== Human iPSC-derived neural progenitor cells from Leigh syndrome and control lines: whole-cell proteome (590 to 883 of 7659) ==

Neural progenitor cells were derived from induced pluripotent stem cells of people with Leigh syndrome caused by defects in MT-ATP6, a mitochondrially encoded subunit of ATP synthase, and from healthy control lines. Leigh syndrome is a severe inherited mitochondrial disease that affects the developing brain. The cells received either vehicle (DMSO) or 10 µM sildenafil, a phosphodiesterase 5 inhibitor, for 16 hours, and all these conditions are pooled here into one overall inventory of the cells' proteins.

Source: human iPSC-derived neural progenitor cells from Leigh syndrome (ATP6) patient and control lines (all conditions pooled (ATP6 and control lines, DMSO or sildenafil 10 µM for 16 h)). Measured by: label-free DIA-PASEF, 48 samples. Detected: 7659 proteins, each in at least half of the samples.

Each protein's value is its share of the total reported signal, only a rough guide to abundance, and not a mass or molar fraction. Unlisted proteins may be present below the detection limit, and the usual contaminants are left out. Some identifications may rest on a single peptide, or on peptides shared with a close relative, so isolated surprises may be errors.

CDH2 (Cadherin-2): 370 ppm; SLIRP (SRA stem-loop-interacting RNA-binding protein, mitochondrial): 370 ppm; MAPRE1 (Microtubule-associated protein RP/EB family member 1): 370 ppm; IARS1 (Isoleucine--tRNA ligase, cytoplasmic): 370 ppm; EIF5 (Eukaryotic translation initiation factor 5): 360 ppm; SNRNP200 (U5 small nuclear ribonucleoprotein 200 kDa helicase): 360 ppm; SKP1 (S-phase kinase-associated protein 1): 360 ppm; PSMC1 (26S proteasome regulatory subunit 4): 360 ppm; NEFL (Neurofilament light polypeptide): 360 ppm; PSPC1 (Paraspeckle component 1): 360 ppm; PSMD3 (26S proteasome non-ATPase regulatory subunit 3): 360 ppm; SF3A1 (Splicing factor 3A subunit 1): 360 ppm; TXNDC12 (Thioredoxin domain-containing protein 12): 360 ppm.
FHL1 (Four and a half LIM domains protein 1): 360 ppm; DRG1 (Developmentally-regulated GTP-binding protein 1): 360 ppm; LRBA (Lipopolysaccharide-responsive and beige-like anchor protein): 360 ppm; AP2M1 (AP-2 complex subunit mu): 360 ppm; TRAP1 (Heat shock protein 75 kDa, mitochondrial): 360 ppm; ARPC3 (Actin-related protein 2/3 complex subunit 3): 360 ppm; DDX6 (Probable ATP-dependent RNA helicase DDX6): 360 ppm; GLG1 (Golgi apparatus protein 1): 360 ppm; PYCR1 (Pyrroline-5-carboxylate reductase 1, mitochondrial): 360 ppm; GNS (N-acetylglucosamine-6-sulfatase): 360 ppm; STRAP (Serine-threonine kinase receptor-associated protein): 360 ppm; GDI1 (Rab GDP dissociation inhibitor alpha): 360 ppm; FAM98B (Protein FAM98B): 360 ppm.
RPS28 (Small ribosomal subunit protein eS28): 360 ppm; DDX39A (ATP-dependent RNA helicase DDX39A): 350 ppm; MYEF2 (Myelin expression factor 2): 350 ppm; ACO2 (Aconitate hydratase, mitochondrial): 350 ppm; RANBP2 (E3 SUMO-protein ligase RanBP2): 350 ppm; C19orf53 (Leydig cell tumor 10 kDa protein homolog): 350 ppm; RBM39 (RNA-binding protein 39): 350 ppm; BTF3 (Transcription factor BTF3): 350 ppm; CHCHD3 (MICOS complex subunit MIC19): 350 ppm; NEFM (Neurofilament medium polypeptide): 350 ppm; TALDO1 (Transaldolase): 350 ppm; IGBP1 (Immunoglobulin-binding protein 1): 350 ppm; PPT1 (Palmitoyl-protein thioesterase 1): 350 ppm.
BANF1 (Barrier-to-autointegration factor): 350 ppm; SAR1A (Small COPII coat GTPase SAR1A): 350 ppm; ANP32B (Acidic leucine-rich nuclear phosphoprotein 32 family member B): 350 ppm; RPL36 (Large ribosomal subunit protein eL36): 350 ppm; AKAP12 (A-kinase anchor protein 12): 350 ppm; RBM25 (RNA-binding protein 25): 350 ppm; CLIC4 (Chloride intracellular channel protein 4): 350 ppm; MTA2 (Metastasis-associated protein MTA2): 350 ppm; EIF3E (Eukaryotic translation initiation factor 3 subunit E): 350 ppm; PFDN2 (Prefoldin subunit 2): 340 ppm; HDGFL2 (Hepatoma-derived growth factor-related protein 2): 340 ppm; OXSR1 (Serine/threonine-protein kinase OSR1): 340 ppm; PRDX5 (Peroxiredoxin-5, mitochondrial): 340 ppm.
CBX3 (Chromobox protein homolog 3): 340 ppm; HNRNPH2 (Heterogeneous nuclear ribonucleoprotein H2): 340 ppm; ZNF207 (BUB3-interacting and GLEBS motif-containing protein ZNF207): 340 ppm; SAP18 (Histone deacetylase complex subunit SAP18): 340 ppm; PRPF31 (U4/U6 small nuclear ribonucleoprotein Prp31): 340 ppm; GRSF1 (G-rich sequence factor 1): 340 ppm; FXR1 (RNA-binding protein FXR1): 340 ppm; SRSF5 (Serine/arginine-rich splicing factor 5): 340 ppm; PDAP1 (28 kDa heat- and acid-stable phosphoprotein): 340 ppm; TOP2A (DNA topoisomerase 2-alpha): 340 ppm; SMARCE1 (SWI/SNF-related matrix-associated actin-dependent regulator of chromatin subfamily E member 1): 340 ppm; DDX18 (ATP-dependent RNA helicase DDX18): 340 ppm; SLC3A2 (Amino acid transporter heavy chain SLC3A2): 340 ppm.
SNRNP40 (U5 small nuclear ribonucleoprotein 40 kDa protein): 330 ppm; RHOA (Transforming protein RhoA): 330 ppm; PRXL2A (Peroxiredoxin-like 2A): 330 ppm; TPT1 (Translationally-controlled tumor protein): 330 ppm; MAP2 (Microtubule-associated protein 2): 330 ppm; PNN (Pinin): 330 ppm; AIMP2 (Aminoacyl tRNA synthase complex-interacting multifunctional protein 2): 330 ppm; PSMA2 (Proteasome subunit alpha type-2): 330 ppm; ABHD10 (Palmitoyl-protein thioesterase ABHD10, mitochondrial): 330 ppm; FADS2 (Acyl-CoA 6-desaturase): 330 ppm; CTNNB1 (Catenin beta-1): 330 ppm; TIMM13 (Mitochondrial import inner membrane translocase subunit Tim13): 330 ppm; NUDT5 (ADP-sugar pyrophosphatase): 330 ppm.
LDHA (L-lactate dehydrogenase A chain): 330 ppm; PGAM1 (Phosphoglycerate mutase 1): 330 ppm; H3-2: 330 ppm; COX5A (Cytochrome c oxidase subunit 5A, mitochondrial): 330 ppm; FDPS (Farnesyl pyrophosphate synthase): 330 ppm; PSMD1 (26S proteasome non-ATPase regulatory subunit 1): 330 ppm; VAT1 (Synaptic vesicle membrane protein VAT-1 homolog): 330 ppm; DNAJC7 (DnaJ homolog subfamily C member 7): 330 ppm; AGPS (Alkyldihydroxyacetonephosphate synthase, peroxisomal): 330 ppm; RO60 (RNA-binding protein RO60): 320 ppm; MAT2A (S-adenosylmethionine synthase isoform type-2): 320 ppm; AP2B1 (AP-2 complex subunit beta): 320 ppm; CISD2 (CDGSH iron-sulfur domain-containing protein 2): 320 ppm.
ACOT13 (Acyl-coenzyme A thioesterase 13): 320 ppm; USP39 (Ubiquitin carboxyl-terminal hydrolase 39): 320 ppm; ABCF1 (ATP-binding cassette sub-family F member 1): 320 ppm; PRDX4 (Peroxiredoxin-4): 320 ppm; ATP2A2 (Sarcoplasmic/endoplasmic reticulum calcium ATPase 2): 320 ppm; BAZ1B (Tyrosine-protein kinase BAZ1B): 320 ppm; MYH9 (Myosin-9): 320 ppm; EIF3B (Eukaryotic translation initiation factor 3 subunit B): 320 ppm; TPD52L2 (Tumor protein D54): 320 ppm; ETFA (Electron transfer flavoprotein subunit alpha, mitochondrial): 320 ppm; SRRM1 (Serine/arginine repetitive matrix protein 1): 320 ppm; CTSB (Cathepsin B): 320 ppm; CKAP5 (Cytoskeleton-associated protein 5): 320 ppm.
MCM5 (DNA replication licensing factor MCM5): 320 ppm; ACIN1 (Apoptotic chromatin condensation inducer in the nucleus): 320 ppm; PRMT1 (Protein arginine N-methyltransferase 1): 320 ppm; SFXN1 (Sideroflexin-1): 320 ppm; PPID (Peptidyl-prolyl cis-trans isomerase D): 320 ppm; IPO5 (Importin-5): 320 ppm; OAT (Ornithine aminotransferase, mitochondrial): 320 ppm; DKC1 (H/ACA ribonucleoprotein complex subunit DKC1): 320 ppm; MESD (LRP chaperone MESD): 320 ppm; RDX (Radixin): 320 ppm; CCDC47 (PAT complex subunit CCDC47): 320 ppm; SPTAN1 (Spectrin alpha chain, non-erythrocytic 1): 320 ppm; DNAJC8 (DnaJ homolog subfamily C member 8): 320 ppm.
PSME2 (Proteasome activator complex subunit 2): 310 ppm; EIF4G1 (Eukaryotic translation initiation factor 4 gamma 1): 310 ppm; ESYT1 (Extended synaptotagmin-1): 310 ppm; TIMM8A (Mitochondrial import inner membrane translocase subunit Tim8 A): 310 ppm; TFG (Protein TFG): 310 ppm; SLC25A24 (Mitochondrial adenyl nucleotide antiporter SLC25A24): 310 ppm; SDHB (Succinate dehydrogenase [ubiquinone] iron-sulfur subunit, mitochondrial): 310 ppm; G3BP2 (Ras GTPase-activating protein-binding protein 2): 310 ppm; CIAPIN1 (Anamorsin): 310 ppm; MIX23 (Protein MIX23): 310 ppm; LAMP2 (Lysosome-associated membrane glycoprotein 2): 310 ppm; PSMB5 (Proteasome subunit beta type-5): 310 ppm; PCNP (PEST proteolytic signal-containing nuclear protein): 310 ppm.
ABAT (4-aminobutyrate aminotransferase, mitochondrial): 310 ppm; MYDGF (Myeloid-derived growth factor): 310 ppm; DPM1 (Dolichol-phosphate mannosyltransferase subunit 1): 310 ppm; DPF2 (Zinc finger protein ubi-d4): 310 ppm; TOMM40 (Mitochondrial import receptor subunit TOM40 homolog): 310 ppm; PSMD12 (26S proteasome non-ATPase regulatory subunit 12): 310 ppm; PSMD13 (26S proteasome non-ATPase regulatory subunit 13): 310 ppm; MKI67 (Proliferation marker protein Ki-67): 310 ppm; RAC1 (Ras-related C3 botulinum toxin substrate 1): 310 ppm; GRHPR (Glyoxylate reductase/hydroxypyruvate reductase): 300 ppm; DECR1 (2,4-dienoyl-CoA reductase [(3E)-enoyl-CoA-producing], mitochondrial): 300 ppm; IST1 (IST1 homolog): 300 ppm; TCEA1 (Transcription elongation factor A protein 1): 300 ppm.
AKR1A1 (Aldo-keto reductase family 1 member A1): 300 ppm; ME2 (NAD-dependent malic enzyme, mitochondrial): 300 ppm; ALDH2 (Aldehyde dehydrogenase, mitochondrial): 300 ppm; SPCS2 (Signal peptidase complex subunit 2): 300 ppm; CSE1L (Exportin-2): 300 ppm; SUGP2 (SURP and G-patch domain-containing protein 2): 300 ppm; SEC13 (Protein SEC13 homolog): 300 ppm; MTREX (Exosome RNA helicase MTR4): 300 ppm; PSME3 (Proteasome activator complex subunit 3): 300 ppm; EIF2S2 (Eukaryotic translation initiation factor 2 subunit 2): 300 ppm; TNPO1 (Transportin-1): 300 ppm; USP14 (Ubiquitin carboxyl-terminal hydrolase 14): 300 ppm; DNM1L (Dynamin-1-like protein): 300 ppm.
GLOD4 (Glyoxalase domain-containing protein 4): 300 ppm; EXOSC8 (Exosome complex component RRP43): 300 ppm; IK (Protein Red): 300 ppm; IARS2 (Isoleucine--tRNA ligase, mitochondrial): 300 ppm; NSF (Vesicle-fusing ATPase): 300 ppm; FARSA (Phenylalanine--tRNA ligase alpha subunit): 300 ppm; TXN2 (Thioredoxin, mitochondrial): 290 ppm; PSMA3 (Proteasome subunit alpha type-3): 290 ppm; ABCE1 (ATP-binding cassette sub-family E member 1): 290 ppm; RAB15 (Ras-related protein Rab-15): 290 ppm; FKBP2 (Peptidyl-prolyl cis-trans isomerase FKBP2): 290 ppm; EIF4G2 (Eukaryotic translation initiation factor 4 gamma 2): 290 ppm; ACTR2 (Actin-related protein 2): 290 ppm.
RAB2A (Ras-related protein Rab-2A): 290 ppm; PDHA1 (Pyruvate dehydrogenase E1 component subunit alpha, somatic form, mitochondrial): 290 ppm; ACTN1 (Alpha-actinin-1): 290 ppm; XPO1 (Exportin-1): 290 ppm; GNG2 (Guanine nucleotide-binding protein G(I)/G(S)/G(O) subunit gamma-2): 290 ppm; HDAC2 (Histone deacetylase 2): 290 ppm; NIPSNAP2 (Protein NipSnap homolog 2): 290 ppm; EPRS1 (Bifunctional glutamate/proline--tRNA ligase): 290 ppm; DSTN (Destrin): 290 ppm; SAMM50 (Sorting and assembly machinery component 50 homolog): 290 ppm; POLR2K (DNA-directed RNA polymerases I, II, and III subunit RPABC4): 290 ppm; NDUFA10 (NADH dehydrogenase [ubiquinone] 1 alpha subcomplex subunit 10, mitochondrial): 290 ppm; RPL36A (Large ribosomal subunit protein eL42): 290 ppm.
CNBP (CCHC-type zinc finger nucleic acid binding protein): 290 ppm; NUMA1 (Nuclear mitotic apparatus protein 1): 290 ppm; DPYSL4 (Dihydropyrimidinase-related protein 4): 290 ppm; RBM3 (RNA-binding protein 3): 290 ppm; SMC1A (Structural maintenance of chromosomes protein 1A): 290 ppm; UBE2N (Ubiquitin-conjugating enzyme E2 N): 290 ppm; MTHFD1L (Monofunctional C1-tetrahydrofolate synthase, mitochondrial): 290 ppm; SSR1 (Translocon-associated protein subunit alpha): 290 ppm; MTDH (Protein LYRIC): 280 ppm; GLDC (Glycine dehydrogenase (decarboxylating), mitochondrial): 280 ppm; SMARCC1 (SWI/SNF complex subunit SMARCC1): 280 ppm; PCMT1 (Protein-L-isoaspartate(D-aspartate) O-methyltransferase): 280 ppm; PFDN5 (Prefoldin subunit 5): 280 ppm.
NOP2 (28S rRNA (cytosine(4447)-C(5))-methyltransferase): 280 ppm; PAK2 (Serine/threonine-protein kinase PAK 2): 280 ppm; SAFB (Scaffold attachment factor B1): 280 ppm; DDB1 (DNA damage-binding protein 1): 280 ppm; BLVRA (Biliverdin reductase A): 280 ppm; EIF3D (Eukaryotic translation initiation factor 3 subunit D): 280 ppm; SDF2L1 (Stromal cell-derived factor 2-like protein 1): 280 ppm; YWHAH (14-3-3 protein eta): 280 ppm; PABPC4 (Polyadenylate-binding protein 4): 280 ppm; DNAJB11 (DnaJ homolog subfamily B member 11): 280 ppm; PRMT5 (Protein arginine N-methyltransferase 5): 280 ppm; ATP5F1D (ATP synthase F(1) complex subunit delta, mitochondrial): 280 ppm; SRP54 (Signal recognition particle subunit SRP54): 280 ppm.
KARS1 (Lysine--tRNA ligase): 280 ppm; AK4 (Adenylate kinase 4, mitochondrial): 280 ppm; SSR4 (Translocon-associated protein subunit delta): 280 ppm; ISYNA1 (Inositol-3-phosphate synthase 1): 280 ppm; CSRP2 (Cysteine and glycine-rich protein 2): 280 ppm; SF3A2 (Splicing factor 3A subunit 2): 280 ppm; COPZ1 (Coatomer subunit zeta-1): 270 ppm; RFC2 (Replication factor C subunit 2): 270 ppm; PLD3 (5'-3' exonuclease PLD3): 270 ppm; RBM12 (RNA-binding protein 12): 270 ppm; PSMC4 (26S proteasome regulatory subunit 6B): 270 ppm; NPLOC4 (Nuclear protein localization protein 4 homolog): 270 ppm; RBM17 (Splicing factor 45): 270 ppm.
SNW1 (SNW domain-containing protein 1): 270 ppm; GARS1 (Glycine--tRNA ligase): 270 ppm; BCAP31 (B-cell receptor-associated protein 31): 270 ppm; RPL7L1 (Ribosomal protein uL30-like): 270 ppm; TIA1 (Cytotoxic granule associated RNA binding protein TIA1): 270 ppm; BLMH (Bleomycin hydrolase): 270 ppm; PRRC2C (Protein PRRC2C): 270 ppm; ATXN10 (Ataxin-10): 270 ppm; SUB1 (Activated RNA polymerase II transcriptional coactivator p15): 270 ppm; HAT1 (Histone acetyltransferase type B catalytic subunit): 270 ppm; CSDE1 (Cold shock domain-containing protein E1): 270 ppm; PRPF6 (Pre-mRNA-processing factor 6): 270 ppm; ACTR3 (Actin-related protein 3): 270 ppm.
SUGT1 (Protein SGT1 homolog): 270 ppm; SMARCB1 (SWI/SNF-related matrix-associated actin-dependent regulator of chromatin subfamily B member 1): 270 ppm; EIF6 (Eukaryotic translation initiation factor 6): 270 ppm; DNAJC11 (DnaJ homolog subfamily C member 11): 270 ppm; NCALD (Neurocalcin-delta): 270 ppm; EIF3M (Eukaryotic translation initiation factor 3 subunit M): 270 ppm; DUT (Deoxyuridine 5'-triphosphate nucleotidohydrolase, mitochondrial): 270 ppm; TCOF1 (Treacle protein): 270 ppm; PPP2CA (Serine/threonine-protein phosphatase 2A catalytic subunit alpha isoform): 270 ppm; GCN1 (Stalled ribosome sensor GCN1): 270 ppm; SLC25A4 (ADP/ATP translocase 1): 270 ppm; GPX1 (Glutathione peroxidase 1): 270 ppm; ITGB1 (Integrin beta-1): 270 ppm.
RPA3 (Replication protein A 14 kDa subunit): 270 ppm; HARS1 (Histidine--tRNA ligase, cytoplasmic): 260 ppm; IDI1 (Isopentenyl-diphosphate Delta-isomerase 1): 260 ppm; ATP5MK (ATP synthase F(0) complex subunit k, mitochondrial): 260 ppm; KIF5B (Kinesin-1 heavy chain): 260 ppm; SMARCA4 (SWI/SNF-related matrix-associated actin-dependent regulator of chromatin subfamily A member 4): 260 ppm; PPM1G (Protein phosphatase 1G): 260 ppm; FARSB (Phenylalanine--tRNA ligase beta subunit): 260 ppm; DIABLO (Diablo IAP-binding mitochondrial protein): 260 ppm; TOMM70 (Mitochondrial import receptor subunit TOM70): 260 ppm; SMC3 (Structural maintenance of chromosomes protein 3): 260 ppm; LETM1 (Mitochondrial proton/calcium exchanger protein): 260 ppm; PFDN6 (Prefoldin subunit 6): 260 ppm.
COX6C (Cytochrome c oxidase subunit 6C): 260 ppm; SF3B6 (Splicing factor 3B subunit 6): 260 ppm; RNH1 (Ribonuclease inhibitor): 260 ppm; HSPA1L (Heat shock 70 kDa protein 1-like): 260 ppm; U2SURP (U2 snRNP-associated SURP motif-containing protein): 260 ppm; DDX46 (Probable ATP-dependent RNA helicase DDX46): 260 ppm; RAB1A (Ras-related protein Rab-1A): 260 ppm; LAP3 (Cytosol aminopeptidase): 260 ppm; CHTOP (Chromatin target of PRMT1 protein): 260 ppm; WARS1 (Tryptophan--tRNA ligase, cytoplasmic): 260 ppm; PQBP1 (Polyglutamine-binding protein 1): 260 ppm; EIF4E (Eukaryotic translation initiation factor 4E): 250 ppm; MTA1 (Metastasis-associated protein MTA1): 250 ppm.
UBE2M (NEDD8-conjugating enzyme Ubc12): 250 ppm; MFAP1 (Microfibrillar-associated protein 1): 250 ppm; UBTF (Nucleolar transcription factor 1): 250 ppm; PTRH2 (Peptidyl-tRNA hydrolase 2, mitochondrial): 250 ppm; NOP10 (H/ACA ribonucleoprotein complex subunit 3): 250 ppm; LMAN1 (Protein ERGIC-53): 250 ppm; CAT (Catalase): 250 ppm; NDUFA4 (Cytochrome c oxidase subunit NDUFA4): 250 ppm; MCM2 (DNA replication licensing factor MCM2): 250 ppm; EIF3H (Eukaryotic translation initiation factor 3 subunit H): 250 ppm; MYO1B (Unconventional myosin-Ib): 250 ppm; COX7A2 (Cytochrome c oxidase subunit 7A2, mitochondrial): 250 ppm; EIF1AX (Eukaryotic translation initiation factor 1A, X-chromosomal): 250 ppm.
NCAM1 (Neural cell adhesion molecule 1): 250 ppm; RBMX (RNA-binding motif protein, X chromosome): 250 ppm; GET3 (ATPase GET3): 250 ppm; ILVBL (2-hydroxyacyl-CoA lyase 2): 250 ppm; GLYR1 (Cytokine-like nuclear factor N-PAC): 250 ppm; KLC1 (Kinesin light chain 1): 250 ppm; PYM1 (Partner of Y14 and mago): 250 ppm; EIF2S3 (Eukaryotic translation initiation factor 2 subunit 3): 250 ppm.